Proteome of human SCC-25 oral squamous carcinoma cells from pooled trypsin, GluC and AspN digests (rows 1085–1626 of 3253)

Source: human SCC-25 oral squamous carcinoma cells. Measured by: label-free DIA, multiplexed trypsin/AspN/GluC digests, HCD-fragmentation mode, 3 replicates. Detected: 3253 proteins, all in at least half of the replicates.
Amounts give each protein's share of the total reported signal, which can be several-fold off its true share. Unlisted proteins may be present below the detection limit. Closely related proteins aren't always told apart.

gene	protein_name	share (ppm)
FAHD1	Oxaloacetate tautomerase FAHD1, mitochondrial	110
CNDP2	Cytosolic non-specific dipeptidase	110
PFN2	Profilin-2	110
CHD4	Chromodomain-helicase-DNA-binding protein 4	110
GNL3	Guanine nucleotide-binding protein-like 3	110
PSMD8	26S proteasome non-ATPase regulatory subunit 8	110
MRPL4	Large ribosomal subunit protein uL4m	110
PTGES2	Prostaglandin E synthase 2	100
MICOS10	MICOS complex subunit MIC10	100
EMC1	ER membrane protein complex subunit 1	100
MANF	Mesencephalic astrocyte-derived neurotrophic factor	100
LAMTOR3	Ragulator complex protein LAMTOR3	100
STX12	Syntaxin-12	100
GATD3	Glutamine amidotransferase-like class 1 domain-containing protein 3, mitochondrial	100
MACROH2A2	Core histone macro-H2A.2	100
BST2	Bone marrow stromal antigen 2	100
AUP1	Lipid droplet-regulating VLDL assembly factor AUP1	100
UBE2V1	Ubiquitin-conjugating enzyme E2 variant 1	100
AKR1C2	Aldo-keto reductase family 1 member C2	100
M6PR	Cation-dependent mannose-6-phosphate receptor	100
NUP93	Nuclear pore complex protein Nup93	100
MRPL23	Large ribosomal subunit protein uL23m	100
OSBPL8	Oxysterol-binding protein-related protein 8	100
PAFAH1B2	Platelet-activating factor acetylhydrolase IB subunit alpha2	100
P4HA1	Prolyl 4-hydroxylase subunit alpha-1	100
PRPF38B	Pre-mRNA-splicing factor 38B	100
NOP10	H/ACA ribonucleoprotein complex subunit 3	100
SRRM1	Serine/arginine repetitive matrix protein 1	100
CLPX	ATP-dependent clpX-like chaperone, mitochondrial	100
EIF2A	Eukaryotic translation initiation factor 2A	100
YWHAH	14-3-3 protein eta	100
RRAS2	Ras-related protein R-Ras2	100
MMUT	Methylmalonyl-CoA mutase, mitochondrial	100
PLOD2	Procollagen-lysine,2-oxoglutarate 5-dioxygenase 2	100
ISOC2	Isochorismatase domain-containing protein 2	100
MRPS5	Small ribosomal subunit protein uS5m	100
TFAM	Transcription factor A, mitochondrial	100
FKBP8	Peptidyl-prolyl cis-trans isomerase FKBP8	100
WDR77	Methylosome protein WDR77	100
EFHD2	EF-hand domain-containing protein D2	100
GART	Trifunctional purine biosynthetic protein adenosine-3	100
LIN7C	Protein lin-7 homolog C	100
IL18	Interleukin-18	100
TMCO1	Calcium load-activated calcium channel	100
LSM8	U6 snRNA-associated Sm-like protein LSm8	100
XPO1	Exportin-1	99
TOR1AIP1	Torsin-1A-interacting protein 1	99
MRPL39	Large ribosomal subunit protein mL39	99
TST	Thiosulfate sulfurtransferase	99
SURF6	Surfeit locus protein 6	99
ERAP1	Endoplasmic reticulum aminopeptidase 1	98
MAVS	Mitochondrial antiviral-signaling protein	98
MRPS2	Small ribosomal subunit protein uS2m	98
CLPB	Mitochondrial disaggregase	98
SF3B4	Splicing factor 3B subunit 4	98
CPSF3	Cleavage and polyadenylation specificity factor subunit 3	98
TMEM165	Putative divalent cation/proton antiporter TMEM165	98
RBM4	RNA-binding protein 4	98
NUP153	Nuclear pore complex protein Nup153	98
SLC38A2	Sodium-coupled neutral amino acid symporter 2	97
ELOVL5	Very long chain fatty acid elongase 5	97
SLC25A22	Mitochondrial glutamate carrier 1	97
JUNB	Transcription factor JunB	97
NOP9	Nucleolar protein 9	97
EIF1AX	Eukaryotic translation initiation factor 1A, X-chromosomal	97
EIF3M	Eukaryotic translation initiation factor 3 subunit M	96
LMNB2	Lamin-B2	96
LRRC47	Leucine-rich repeat-containing protein 47	96
ARPC2	Actin-related protein 2/3 complex subunit 2	96
TMTC3	Protein O-mannosyl-transferase TMTC3	96
AHSA1	Activator of 90 kDa heat shock protein ATPase homolog 1	96
ABCF2	ATP-binding cassette sub-family F member 2	96
PNN	Pinin	96
SMARCC1	SWI/SNF complex subunit SMARCC1	96
PURB	Transcriptional regulator protein Pur-beta	96
EIF3L	Eukaryotic translation initiation factor 3 subunit L	96
CHCHD2	Coiled-coil-helix-coiled-coil-helix domain-containing protein 2	96
SNX3	Sorting nexin-3	95
TNKS1BP1	182 kDa tankyrase-1-binding protein	95
PHLDA1	Pleckstrin homology-like domain family A member 1	95
NCBP1	Nuclear cap-binding protein subunit 1	95
FAU	Ubiquitin-like FUBI-ribosomal protein eS30 fusion protein	95
UBTF	Nucleolar transcription factor 1	95
SUCLA2	Succinate--CoA ligase [ADP-forming] subunit beta, mitochondrial	95
ZNF326	DBIRD complex subunit ZNF326	95
PMPCA	Mitochondrial-processing peptidase subunit alpha	94
GNG10	Guanine nucleotide-binding protein G(I)/G(S)/G(O) subunit gamma-10	94
SBDS	Ribosome maturation protein SBDS	93
ANKLE2	Ankyrin repeat and LEM domain-containing protein 2	93
NDUFS2	NADH dehydrogenase [ubiquinone] iron-sulfur protein 2, mitochondrial	93
EHHADH	Peroxisomal bifunctional enzyme	93
SNW1	SNW domain-containing protein 1	93
CPT1A	Carnitine O-palmitoyltransferase 1, liver isoform	93
CAPNS1	Calpain small subunit 1	93
DNAJC11	DnaJ homolog subfamily C member 11	93
EIF4E	Eukaryotic translation initiation factor 4E	93
RFC4	Replication factor C subunit 4	93
CAV2	Caveolin-2	93
NUP50	Nuclear pore complex protein Nup50	93
GARS1	Glycine--tRNA ligase	93
WDR3	WD repeat-containing protein 3	93
FDXR	NADPH:adrenodoxin oxidoreductase, mitochondrial	93
LEMD2	LEM domain-containing protein 2	92
MRPS12	Small ribosomal subunit protein uS12m	92
ARF6	ADP-ribosylation factor 6	92
RHOC	Rho-related GTP-binding protein RhoC	92
IPO7	Importin-7	92
FAM98B	Protein FAM98B	92
NDUFV1	NADH dehydrogenase [ubiquinone] flavoprotein 1, mitochondrial	92
NSA2	Ribosome biogenesis protein NSA2 homolog	92
TAP1	Antigen peptide transporter 1	92
PDCD6	Programmed cell death protein 6	91
PSMB7	Proteasome subunit beta type-7	91
SRP68	Signal recognition particle subunit SRP68	91
PPP1R18	Phostensin	91
PPA2	Inorganic pyrophosphatase 2, mitochondrial	91
NME1	Nucleoside diphosphate kinase A	91
AP2B1	AP-2 complex subunit beta	91
FTSJ3	pre-rRNA 2'-O-ribose RNA methyltransferase FTSJ3	91
PRPF4	U4/U6 small nuclear ribonucleoprotein Prp4	91
GRWD1	Glutamate-rich WD repeat-containing protein 1	91
SOAT1	Sterol O-acyltransferase 1	91
FKBP1A	Peptidyl-prolyl cis-trans isomerase FKBP1A	90
DARS2	Aspartate--tRNA ligase, mitochondrial	90
ALDH7A1	Alpha-aminoadipic semialdehyde dehydrogenase	90
DNAJA2	DnaJ homolog subfamily A member 2	90
UBA2	SUMO-activating enzyme subunit 2	90
ARL8B	ADP-ribosylation factor-like protein 8B	89
FIS1	Mitochondrial fission 1 protein	89
SNRPB2	U2 small nuclear ribonucleoprotein B''	89
MRPL37	Large ribosomal subunit protein mL37	89
RPA2	Replication protein A 32 kDa subunit	88
ACTR1A	Alpha-centractin	88
DPM1	Dolichol-phosphate mannosyltransferase subunit 1	88
GLO1	Lactoylglutathione lyase	88
TACO1	Translational activator of cytochrome c oxidase 1	88
TMED4	Transmembrane emp24 domain-containing protein 4	88
NOL9	Polynucleotide 5'-hydroxyl-kinase NOL9	88
GSTK1	Glutathione S-transferase kappa 1	87
MRPL38	Large ribosomal subunit protein mL38	87
CLPTM1L	Lipid scramblase CLPTM1L	87
SPEN	Msx2-interacting protein	87
MRPL15	Large ribosomal subunit protein uL15m	87
IRF2BP2	Interferon regulatory factor 2-binding protein 2	87
ARHGAP1	Rho GTPase-activating protein 1	87
NUP133	Nuclear pore complex protein Nup133	87
NNT	NAD(P) transhydrogenase, mitochondrial	87
DRG1	Developmentally-regulated GTP-binding protein 1	87
WDR1	WD repeat-containing protein 1	87
MRPS7	Small ribosomal subunit protein uS7m	87
TJP2	Tight junction protein 2	86
MRGBP	MRG/MORF4L-binding protein	86
COG3	Conserved oligomeric Golgi complex subunit 3	86
CHD8	Chromodomain-helicase-DNA-binding protein 8	86
CSDE1	Cold shock domain-containing protein E1	86
AIMP1	Aminoacyl tRNA synthase complex-interacting multifunctional protein 1	86
STT3B	Dolichyl-diphosphooligosaccharide--protein glycosyltransferase subunit STT3B	86
SLIRP	SRA stem-loop-interacting RNA-binding protein, mitochondrial	86
RAB8A	Ras-related protein Rab-8A	85
RING1	E3 ubiquitin-protein ligase RING1	85
POLR2B	DNA-directed RNA polymerase II subunit RPB2	85
LARP1	La-related protein 1	85
SCARB1	Scavenger receptor class B member 1	85
SMNDC1	Survival of motor neuron-related-splicing factor 30	85
TM9SF2	Transmembrane 9 superfamily member 2	85
ANXA7	Annexin A7	84
HGS	Hepatocyte growth factor-regulated tyrosine kinase substrate	84
MRPS14	Small ribosomal subunit protein uS14m	84
NDUFA8	NADH dehydrogenase [ubiquinone] 1 alpha subcomplex subunit 8	84
DDRGK1	DDRGK domain-containing protein 1	84
SNRPD1	Small nuclear ribonucleoprotein Sm D1	84
PSMD1	26S proteasome non-ATPase regulatory subunit 1	84
EXOSC3	Exosome complex component RRP40	84
LPCAT1	Lysophosphatidylcholine acyltransferase 1	83
DDX56	Probable ATP-dependent RNA helicase DDX56	83
MIX23	Protein MIX23	83
LUC7L	Putative RNA-binding protein Luc7-like 1	83
ANXA3	Annexin A3	83
DHRS7	Dehydrogenase/reductase SDR family member 7	83
PAF1	RNA polymerase II-associated factor 1 homolog	83
FAM120A	Constitutive coactivator of PPAR-gamma-like protein 1	83
PLD3	5'-3' exonuclease PLD3	82
TARS1	Threonine--tRNA ligase 1, cytoplasmic	82
DDX27	Probable ATP-dependent RNA helicase DDX27	82
MINPP1	Multiple inositol polyphosphate phosphatase 1	82
IKBIP	Inhibitor of nuclear factor kappa-B kinase-interacting protein	82
PLP2	Proteolipid protein 2	82
DNTTIP2	Deoxynucleotidyltransferase terminal-interacting protein 2	82
TCOF1	Treacle protein	82
NAMPT	Nicotinamide phosphoribosyltransferase	82
LUZP1	Leucine zipper protein 1	82
GCDH	Glutaryl-CoA dehydrogenase, mitochondrial	81
EIF5	Eukaryotic translation initiation factor 5	81
RAD23A	UV excision repair protein RAD23 homolog A	81
ADH5	Alcohol dehydrogenase class-3	81
EXOSC4	Exosome complex component RRP41	81
MTA2	Metastasis-associated protein MTA2	81
PTK7	Inactive tyrosine-protein kinase 7	81
FKBP4	Peptidyl-prolyl cis-trans isomerase FKBP4	81
MTHFD1	C-1-tetrahydrofolate synthase, cytoplasmic	80
TMED7	Transmembrane emp24 domain-containing protein 7	80
CHLSN	Protein cholesin	80
DDX23	Probable ATP-dependent RNA helicase DDX23	80
RANGAP1	Ran GTPase-activating protein 1	80
CPOX	Oxygen-dependent coproporphyrinogen-III oxidase, mitochondrial	80
UQCR10	Cytochrome b-c1 complex subunit 9	80
CORO2A	Coronin-2A	80
MAPK1	Mitogen-activated protein kinase 1	80
VPS26A	Vacuolar protein sorting-associated protein 26A	80
NDUFA5	NADH dehydrogenase [ubiquinone] 1 alpha subcomplex subunit 5	79
HRAS	GTPase HRas	79
AFG3L2	Mitochondrial inner membrane m-AAA protease component AFG3L2	79
NOL10	Nucleolar protein 10	79
VARS1	Valine--tRNA ligase	79
SMARCA4	SWI/SNF-related matrix-associated actin-dependent regulator of chromatin subfamily A member 4	79
EPHA2	Ephrin type-A receptor 2	79
CLUH	Clustered mitochondria protein homolog	79
HP1BP3	Heterochromatin protein 1-binding protein 3	79
ATIC	Bifunctional purine biosynthesis protein ATIC	79
OASL	2'-5'-oligoadenylate synthase-like protein	79
GNAQ	Guanine nucleotide-binding protein G(q) subunit alpha	79
VPS29	Vacuolar protein sorting-associated protein 29	79
RNMT	mRNA cap guanine-N(7) methyltransferase	79
STRBP	Spermatid perinuclear RNA-binding protein	79
MRPS34	Small ribosomal subunit protein mS34	79
CISD1	CDGSH iron-sulfur domain-containing protein 1	78
MTDH	Protein LYRIC	78
PSMD3	26S proteasome non-ATPase regulatory subunit 3	78
STX4	Syntaxin-4	78
ZCCHC8	Zinc finger CCHC domain-containing protein 8	78
TPM2	Tropomyosin beta chain	78
ZNF185	Zinc finger protein 185	78
CSTF3	Cleavage stimulation factor subunit 3	78
CYRIB	CYFIP-related Rac1 interactor B	78
HIBADH	3-hydroxyisobutyrate dehydrogenase, mitochondrial	78
ZC3H14	Zinc finger CCCH domain-containing protein 14	77
SDF4	45 kDa calcium-binding protein	77
MRPS35	Small ribosomal subunit protein mS35	77
TIMM50	Mitochondrial import inner membrane translocase subunit TIM50	77
ZC3H11A	Zinc finger CCCH domain-containing protein 11A	77
PSPC1	Paraspeckle component 1	77
DHCR7	7-dehydrocholesterol reductase	77
CDV3	Protein CDV3 homolog	77
PCYOX1	Prenylcysteine oxidase 1	77
PSMD14	26S proteasome non-ATPase regulatory subunit 14	77
SEPHS1	Selenide, water dikinase 1	77
SRM	Spermidine synthase	76
CDK12	Cyclin-dependent kinase 12	76
NANS	N-acetylneuraminate-9-phosphate synthase	76
RFC5	Replication factor C subunit 5	76
RAB11A	Ras-related protein Rab-11A	76
MRPL40	Large ribosomal subunit protein mL40	76
ACADVL	Very long-chain specific acyl-CoA dehydrogenase, mitochondrial	76
THOC2	THO complex subunit 2	76
ATP2B1	Plasma membrane calcium-transporting ATPase 1	76
DNAJB1	DnaJ homolog subfamily B member 1	76
SLFN5	Schlafen family member 5	76
ARHGDIA	Rho GDP-dissociation inhibitor 1	75
TOP2A	DNA topoisomerase 2-alpha	75
BAIAP2	BAR/IMD domain-containing adapter protein 2	75
NENF	Neudesin	75
PRPF31	U4/U6 small nuclear ribonucleoprotein Prp31	75
CCDC47	PAT complex subunit CCDC47	75
MBOAT7	Membrane-bound acylglycerophosphatidylinositol O-acyltransferase MBOAT7	75
DDX47	Probable ATP-dependent RNA helicase DDX47	75
MCFD2	Multiple coagulation factor deficiency protein 2	75
UFL1	E3 UFM1-protein ligase 1	75
EMC10	ER membrane protein complex subunit 10	75
WDR43	WD repeat-containing protein 43	75
TRMT1	tRNA (guanine(26)-N(2))-dimethyltransferase	75
SMC3	Structural maintenance of chromosomes protein 3	75
AIMP2	Aminoacyl tRNA synthase complex-interacting multifunctional protein 2	74
RAB5C	Ras-related protein Rab-5C	74
UBE2L3	Ubiquitin-conjugating enzyme E2 L3	74
IGF2BP3	Insulin-like growth factor 2 mRNA-binding protein 3	74
EPRS1	Bifunctional glutamate/proline--tRNA ligase	74
ACLY	ATP-citrate synthase	74
NUP155	Nuclear pore complex protein Nup155	74
CUTA	Protein CutA	73
EXOSC2	Exosome complex component RRP4	73
ALDOC	Fructose-bisphosphate aldolase C	73
RHOG	Rho-related GTP-binding protein RhoG	73
GORASP2	Golgi reassembly-stacking protein 2	73
SEC63	Translocation protein SEC63 homolog	73
BLVRB	Flavin reductase (NADPH)	73
DDX6	Probable ATP-dependent RNA helicase DDX6	73
HEATR1	HEAT repeat-containing protein 1	73
PSMB9	Proteasome subunit beta type-9	73
FIP1L1	Pre-mRNA 3'-end-processing factor FIP1	73
PODXL	Podocalyxin	73
TOLLIP	Toll-interacting protein	73
ATP6V1B2	V-type proton ATPase subunit B, brain isoform	72
EFNB1	Ephrin-B1	72
PFDN4	Prefoldin subunit 4	72
POLR2E	DNA-directed RNA polymerases I, II, and III subunit RPABC1	72
CDK5RAP3	CDK5 regulatory subunit-associated protein 3	72
IPO5	Importin-5	72
SCAMP3	Secretory carrier-associated membrane protein 3	72
NCOA5	Nuclear receptor coactivator 5	72
CNN3	Calponin-3	72
ZC3HAV1	Zinc finger CCCH-type antiviral protein 1	72
CNBP	CCHC-type zinc finger nucleic acid binding protein	72
LRRC8A	Volume-regulated anion channel subunit LRRC8A	72
LSG1	Large subunit GTPase 1 homolog	71
WDR5	WD repeat-containing protein 5	71
RAVER1	Ribonucleoprotein PTB-binding 1	71
RBM12B	RNA-binding protein 12B	71
STXBP3	Syntaxin-binding protein 3	71
MRPL3	Large ribosomal subunit protein uL3m	71
GCSH	Glycine cleavage system H protein, mitochondrial	71
PEBP1	Phosphatidylethanolamine-binding protein 1	71
IDH3B	Isocitrate dehydrogenase [NAD] subunit beta, mitochondrial	71
ACADM	Medium-chain specific acyl-CoA dehydrogenase, mitochondrial	71
EXOSC6	Exosome complex component MTR3	71
HDAC1	Histone deacetylase 1	71
PKP2	Plakophilin-2	71
RAE1	mRNA export factor RAE1	70
HMGCL	Hydroxymethylglutaryl-CoA lyase, mitochondrial	70
ITPR3	Inositol 1,4,5-trisphosphate-gated calcium channel ITPR3	70
LYAR	Cell growth-regulating nucleolar protein	70
MDH1	Malate dehydrogenase, cytoplasmic	70
RPL39/RPL39P5	Large ribosomal subunit protein eL39	70
MRPL19	Large ribosomal subunit protein bL19m	70
ELAC2	Zinc phosphodiesterase ELAC protein 2	70
NHERF1	Na(+)/H(+) exchange regulatory cofactor NHE-RF1	70
USO1	General vesicular transport factor p115	70
DNAJB12	DnaJ homolog subfamily B member 12	69
PAK2	Serine/threonine-protein kinase PAK 2	69
PELP1	Proline-, glutamic acid- and leucine-rich protein 1	69
SEC31A	Protein transport protein Sec31A	69
ST13	Hsc70-interacting protein	69
TSPO	Translocator protein	69
MAN2A1	Alpha-mannosidase 2	69
SEPTIN11	Septin-11	69
DCUN1D5	DCN1-like protein 5	69
MRPS6	Small ribosomal subunit protein bS6m	69
SCP2	Sterol carrier protein 2	69
PALM2AKAP2	PALM2-AKAP2 fusion protein	69
UBXN4	UBX domain-containing protein 4	68
AHCY	Adenosylhomocysteinase	68
MCCC2	Methylcrotonoyl-CoA carboxylase beta chain, mitochondrial	68
ADPGK	ADP-dependent glucokinase	68
PITRM1	Presequence protease, mitochondrial	68
PWP2	Periodic tryptophan protein 2 homolog	68
LGMN	Legumain	68
GM2A	Ganglioside GM2 activator	68
MTREX	Exosome RNA helicase MTR4	68
NLE1	Notchless protein homolog 1	67
RPL7L1	Ribosomal protein uL30-like	67
CPSF2	Cleavage and polyadenylation specificity factor subunit 2	67
MRPL45	Large ribosomal subunit protein mL45	67
GDI2	Rab GDP dissociation inhibitor beta	67
HINT1	Adenosine 5'-monophosphoramidase HINT1	67
MIA3	Transport and Golgi organization protein 1 homolog	67
GOLT1B	Vesicle transport protein GOT1B	67
RANBP1	Ran-specific GTPase-activating protein	67
LAP3	Cytosol aminopeptidase	67
FKBP5	Peptidyl-prolyl cis-trans isomerase FKBP5	67
S100A13	Protein S100-A13	67
COPS3	COP9 signalosome complex subunit 3	67
MRPL44	Large ribosomal subunit protein mL44	67
TMED1	Transmembrane emp24 domain-containing protein 1	67
SREK1	Splicing regulatory glutamine/lysine-rich protein 1	67
CDK11B	Cyclin-dependent kinase 11B	67
EMC7	Endoplasmic reticulum membrane protein complex subunit 7	66
UBE2N	Ubiquitin-conjugating enzyme E2 N	66
GALNT3	Polypeptide N-acetylgalactosaminyltransferase 3	66
LYRM4	LYR motif-containing protein 4	66
CAT	Catalase	66
HSDL2	Hydroxysteroid dehydrogenase-like protein 2	66
NUDT19	Acyl-coenzyme A diphosphatase NUDT19	66
PAM16	Mitochondrial import inner membrane translocase subunit TIM16	66
TCEA1	Transcription elongation factor A protein 1	66
ESD	S-formylglutathione hydrolase	66
BCCIP	BRCA2 and CDKN1A-interacting protein	66
GOLGA2	Golgin subfamily A member 2	66
NDUFS5	NADH dehydrogenase [ubiquinone] iron-sulfur protein 5	66
SEC24C	Protein transport protein Sec24C	66
GNAS	Guanine nucleotide-binding protein G(s) subunit alpha isoforms short	65
NOL6	Nucleolar protein 6	65
TXNDC12	Thioredoxin domain-containing protein 12	65
NDUFA12	NADH dehydrogenase [ubiquinone] 1 alpha subcomplex subunit 12	65
PLIN3	Perilipin-3	65
TYMP	Thymidine phosphorylase	65
NUDC	Nuclear migration protein nudC	65
MRPS15	Small ribosomal subunit protein uS15m	65
MRPL49	Large ribosomal subunit protein mL49	65
ADK	Adenosine kinase	65
SUGT1	Protein SGT1 homolog	65
GNG5	Guanine nucleotide-binding protein G(I)/G(S)/G(O) subunit gamma-5	65
LAMB1	Laminin subunit beta-1	65
NDUFS8	NADH dehydrogenase [ubiquinone] iron-sulfur protein 8, mitochondrial	65
KRR1	KRR1 small subunit processome component homolog	65
S100A14	Protein S100-A14	65
TRMT61A	tRNA (adenine(58)-N(1))-methyltransferase catalytic subunit TRMT61A	64
RIOX1	Ribosomal oxygenase 1	64
UBAP2L	Ubiquitin-associated protein 2-like	64
HTATSF1	17S U2 SnRNP complex component HTATSF1	64
SGPL1	Sphingosine-1-phosphate lyase 1	64
SEC23A	Protein transport protein Sec23A	64
ALDH4A1	Delta-1-pyrroline-5-carboxylate dehydrogenase, mitochondrial	64
ACAD9	Complex I assembly factor ACAD9, mitochondrial	64
LETM1	Mitochondrial proton/calcium exchanger protein	64
RTCA	RNA 3'-terminal phosphate cyclase	63
CD81	CD81 antigen	63
DDB2	DNA damage-binding protein 2	63
NUMB	Protein numb homolog	63
FOXK1	Forkhead box protein K1	63
TMOD3	Tropomodulin-3	63
IWS1	Protein IWS1 homolog	63
KRT74	Keratin, type II cytoskeletal 74	63
ATXN2L	Ataxin-2-like protein	63
ARPC5	Actin-related protein 2/3 complex subunit 5	62
AP1B1	AP-1 complex subunit beta-1	62
NIFK	MKI67 FHA domain-interacting nucleolar phosphoprotein	62
G3BP2	Ras GTPase-activating protein-binding protein 2	62
MYADM	Myeloid-associated differentiation marker	62
DST	Dystonin	62
ACAA1	3-ketoacyl-CoA thiolase, peroxisomal	62
FLOT1	Flotillin-1	62
ZC3H15	Zinc finger CCCH domain-containing protein 15	62
PWP1	Periodic tryptophan protein 1 homolog	62
ANXA4	Annexin A4	62
CRYZ	Quinone oxidoreductase	62
THEM6	Protein THEM6	62
THUMPD1	THUMP domain-containing protein 1	61
MRPS27	Small ribosomal subunit protein mS27	61
FTH1	Ferritin heavy chain	61
TBL1XR1	F-box-like/WD repeat-containing protein TBL1XR1	61
MAGT1	Dolichyl-diphosphooligosaccharide--protein glycosyltransferase subunit MAGT1	61
DDX54	ATP-dependent RNA helicase DDX54	61
SART3	Spliceosome associated factor 3, U4/U6 recycling protein	61
SCAMP2	Secretory carrier-associated membrane protein 2	61
TIMM44	Mitochondrial import inner membrane translocase subunit TIM44	61
FHL2	Four and a half LIM domains protein 2	61
ENY2	Transcription and mRNA export factor ENY2	61
NGDN	Neuroguidin	61
FDX1	Adrenodoxin, mitochondrial	61
NDUFA6	NADH dehydrogenase [ubiquinone] 1 alpha subcomplex subunit 6	60
SUMO1	Small ubiquitin-related modifier 1	60
MRPL47	Large ribosomal subunit protein uL29m	60
ANO1	Anoctamin-1	60
NFS1	Cysteine desulfurase	60
DIS3	Exosome complex exonuclease RRP44	60
SPINT2	Kunitz-type protease inhibitor 2	60
STX7	Syntaxin-7	60
UBQLN1	Ubiquilin-1	60
CHCHD3	MICOS complex subunit MIC19	59
ALDH3A2	Aldehyde dehydrogenase family 3 member A2	59
CLTA	Clathrin light chain A	59
GBA1	Lysosomal acid glucosylceramidase	59
ABCC1	Multidrug resistance-associated protein 1	59
PPT1	Palmitoyl-protein thioesterase 1	59
SLC7A8	Large neutral amino acids transporter small subunit 2	59
ITPRID2	Protein ITPRID2	59
L1RE1	LINE-1 retrotransposable element ORF1 protein	59
CRYBG1	Beta/gamma crystallin domain-containing protein 1	59
STMN1	Stathmin	59
SLC35B2	Adenosine 3'-phospho 5'-phosphosulfate transporter 1	59
NUP107	Nuclear pore complex protein Nup107	59
YIPF5	Protein YIPF5	59
NUP205	Nuclear pore complex protein Nup205	59
DECR1	2,4-dienoyl-CoA reductase [(3E)-enoyl-CoA-producing], mitochondrial	59
WDR36	WD repeat-containing protein 36	59
MPC1	Mitochondrial pyruvate carrier 1	59
TEX10	Testis-expressed protein 10	59
RPL37	Large ribosomal subunit protein eL37	59
ABCF1	ATP-binding cassette sub-family F member 1	59
MAOA	Amine oxidase [flavin-containing] A	59
UTP3	Something about silencing protein 10	59
HPDL	4-hydroxyphenylpyruvate dioxygenase-like protein	59
PRPF6	Pre-mRNA-processing factor 6	59
PRR14L	Protein PRR14L	59
CDCP1	CUB domain-containing protein 1	59
SRSF5	Serine/arginine-rich splicing factor 5	58
UBR5	E3 ubiquitin-protein ligase UBR5	58
PPIG	Peptidyl-prolyl cis-trans isomerase G	58
SAFB2	Scaffold attachment factor B2	58
CSTF1	Cleavage stimulation factor subunit 1	58
ARMC1	Armadillo repeat-containing protein 1	58
CLIC4	Chloride intracellular channel protein 4	58
HDHD5	Haloacid dehalogenase-like hydrolase domain-containing 5	58
UGGT1	UDP-glucose:glycoprotein glucosyltransferase 1	58
MRPS25	Small ribosomal subunit protein mS25	58
TRIM23	E3 ubiquitin-protein ligase TRIM23	58
UBE2D3	Ubiquitin-conjugating enzyme E2 D3	58
QRSL1	Glutamyl-tRNA(Gln) amidotransferase subunit A, mitochondrial	58
AKR1A1	Aldo-keto reductase family 1 member A1	58
STX5	Syntaxin-5	58
CCDC86	Coiled-coil domain-containing protein 86	58
PEDS1	Plasmanylethanolamine desaturase 1	57
FAM162A	Protein FAM162A	57
SARS1	Serine--tRNA ligase, cytoplasmic	57
OTUB1	Ubiquitin thioesterase OTUB1	57
NMT1	Glycylpeptide N-tetradecanoyltransferase 1	57
RBM28	RNA-binding protein 28	57
NUP54	Nucleoporin p54	57
MGAT2	Alpha-1,6-mannosyl-glycoprotein 2-beta-N-acetylglucosaminyltransferase	57
ERBIN	Erbin	57
PRMT5	Protein arginine N-methyltransferase 5	57
EIF3J	Eukaryotic translation initiation factor 3 subunit J	57
QKI	KH domain-containing RNA-binding protein QKI	57
UFD1	Ubiquitin recognition factor in ER-associated degradation protein 1	57
PROCR	Endothelial protein C receptor	57
VPS35	Vacuolar protein sorting-associated protein 35	57
MFN2	Mitofusin-2	57
CHRAC1	Chromatin accessibility complex protein 1	57
CCNK	Cyclin-K	56
NCLN	BOS complex subunit NCLN	56
POLDIP3	Polymerase delta-interacting protein 3	56
ALDH1B1	Aldehyde dehydrogenase X, mitochondrial	56
METAP1	Methionine aminopeptidase 1	56
TLN1	Talin-1	56
SMIM12	Small integral membrane protein 12	56
DDX20	Probable ATP-dependent RNA helicase DDX20	56
DNAJC19	Mitochondrial import inner membrane translocase subunit TIM14	56
MRPL50	Large ribosomal subunit protein mL50	56
VPS45	Vacuolar protein sorting-associated protein 45	56
CORO1B	Coronin-1B	56
PSMD12	26S proteasome non-ATPase regulatory subunit 12	56
MINK1	Misshapen-like kinase 1	56
OXSR1	Serine/threonine-protein kinase OSR1	56
PGLS	6-phosphogluconolactonase	56
POLR2A	DNA-directed RNA polymerase II subunit RPB1	55
CBX1	Chromobox protein homolog 1	55
RER1	Protein RER1	55
NUP85	Nuclear pore complex protein Nup85	55
ACTL6A	Actin-like protein 6A	55
COA4	Cytochrome c oxidase assembly factor 4 homolog, mitochondrial	55
SRPRA	Signal recognition particle receptor subunit alpha	55
EEA1	Early endosome antigen 1	55
IMPDH2	Inosine-5'-monophosphate dehydrogenase 2	54
SAE1	SUMO-activating enzyme subunit 1	54
JPT1	Jupiter microtubule associated homolog 1	54
NUDT5	ADP-sugar pyrophosphatase	54
MRPL21	Large ribosomal subunit protein bL21m	54
GOLPH3	Golgi phosphoprotein 3	54
PPP4C	Serine/threonine-protein phosphatase 4 catalytic subunit	54
PRPF3	U4/U6 small nuclear ribonucleoprotein Prp3	54
SNRNP40	U5 small nuclear ribonucleoprotein 40 kDa protein	54
FASTKD2	FAST kinase domain-containing protein 2, mitochondrial	54
TXNDC17	Thioredoxin domain-containing protein 17	54